Title: rpl35A (60S ribosomal protein L33-B) in Zea mays

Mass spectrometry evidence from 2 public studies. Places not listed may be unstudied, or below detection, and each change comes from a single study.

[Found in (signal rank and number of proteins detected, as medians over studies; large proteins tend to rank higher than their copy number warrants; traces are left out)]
- leaf: #470 of 1400 (2 studies, 290 to 640)
- root: #680 of 1000 (1 study)

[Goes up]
- PEG osmotic stress vs control in sensitive line, in leaves of popcorn maize seedlings of the osmotic-sensitive inbred line 1877-3: 6.3-fold (n=3)